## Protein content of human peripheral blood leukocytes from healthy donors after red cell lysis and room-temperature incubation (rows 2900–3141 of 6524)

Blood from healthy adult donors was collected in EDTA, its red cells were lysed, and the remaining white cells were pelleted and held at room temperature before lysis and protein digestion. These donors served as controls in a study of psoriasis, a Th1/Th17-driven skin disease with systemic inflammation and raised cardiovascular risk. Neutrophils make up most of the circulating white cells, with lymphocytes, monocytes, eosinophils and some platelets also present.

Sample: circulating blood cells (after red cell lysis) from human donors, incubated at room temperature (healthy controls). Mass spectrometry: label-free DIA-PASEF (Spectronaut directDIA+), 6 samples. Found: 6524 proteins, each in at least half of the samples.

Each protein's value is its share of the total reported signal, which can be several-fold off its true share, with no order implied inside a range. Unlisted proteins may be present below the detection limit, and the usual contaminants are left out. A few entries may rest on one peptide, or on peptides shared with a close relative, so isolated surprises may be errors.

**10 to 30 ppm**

  A1BG
  A8MVJ9 (Putative histone PARylation factor 1-like)
  ACYP2
  ADO
  AIG1
  AKAP13
  ALDH3B2
  ALG2
  ALG5
  AP3M1
  APOD
  ARIH1
  ARRDC1
  ASCC3
  ATM
  ATP11A
  ATP2C1
  BCL7C
  BCS1L
  BNIP1
  BRD2
  BRI3BP
  BTK
  CARD9
  CARM1
  CBFB
  CC2D1A
  CCDC47
  CCDC6
  CCZ1B/CCZ1
  CD2BP2
  CD300A
  CDK5
  CEP170
  CHERP
  CLIC2
  CLIP2
  CMC1
  CNST
  COMMD3
  CORO2A
  CPQ
  CRIP1
  CSDE1
  CTDSP1
  CTPS2
  CYBC1
  CYSTM1
  DAAM1
  DERL1
  DHX57
  DNAJA4
  DNAJC7
  DOCK5
  DPF2
  DPY19L1
  DRG2
  EHBP1L1
  EHD4
  EIF2B3
  EIF4ENIF1
  ELOVL5
  ELP1
  EPN1
  ERAP2
  EVI2B
  EXOC4
  EXOSC2
  FAU
  FBXW11
  FIP1L1
  FNTA
  FSCN1
  GALC
  GALK2
  GBP2
  GBP5
  GET4
  GGA3
  GIMAP5
  GK
  GOLGA3
  GPD1L
  GRAMD1A
  GSK3B
  GTF2I
  GUK1
  HECTD3
  HIP1R
  HLA-E
  HLCS
  HSP90AB2P
  HTATSF1
  ICAM1
  IDUA
  IGKV3D-20
  IQSEC1
  ITGA4
  ITGA5
  JAK1
  KIAA0513
  LUC7L3
  LY75
  LYAR
  MEMO1
  MIX23
  MON2
  MPEG1
  MRPL37
  MSLN
  MTM1
  MTX2
  MVD
  MYD88
  NDRG1
  NDUFA3
  NDUFB5
  NEDD1
  NEDD4L
  NELFB
  NELFCD
  NFU1
  NFYB
  NID2
  NIN
  NIPSNAP2
  NME2P1
  NSDHL
  NSUN5
  NUDT16L1
  NUP214
  OPLAH
  OPTN
  OSBPL9
  PAAF1
  PAF1
  PAPSS2
  PCBP3
  PCK2
  PDK3
  PDP1
  PDPR
  PELP1
  PHF5A
  PI4KA
  PIGK
  PIN1
  PIP4P1
  PITPNM1
  PITRM1
  PLA2G4A
  PLBD2
  PLCH1
  PLEKHF2
  PLG
  PLXDC2
  POLE3
  POLR2A
  POLR2B
  POLR2C
  PPM1H
  PPP1R12C
  PPP2R5C
  PPP2R5D
  PRAF2
  PRKCA
  PRKD2
  PRPF38A
  PSMB5
  PUS1
  RAB4A
  RAPGEF6
  RASA1
  RBM42
  RERE
  RHOT1
  RIPK1
  RNASE6
  RNASEH2B
  RNF126
  RNPS1
  RPL32
  RPS28
  SBDS
  SEH1L
  SELENOF
  SERPINB6
  SERPING1
  SIRT2
  SLC25A1
  SLC29A1
  SLC39A11
  SLTM
  SMC4
  SNX9
  SORT1
  SPATA31C1
  SRGAP2
  SRP19
  SRRM1
  SRSF6
  STAM2
  SURF4
  SYMPK
  TBCE
  THOC2
  TIMM44
  TMED1
  TMED8
  TMEM70
  TNFRSF10C
  TPRKB
  TPST2
  TRABD
  TRAPPC9
  TREM1
  TRMT10C
  TSFM
  TTC9C
  TXNRD2
  UBA3
  UBAC1
  UBE2G2
  UBE2H
  USP8
  VKORC1L1
  VPS39
  VPS41
  VPS45
  WDR18
  WDR7
  WDR81
  WDR91
  WIPI2
  XRCC4
  YES1
  YIPF5
  YLPM1
  YTHDC2
  ZCCHC8
  ZNF185
  ZRANB2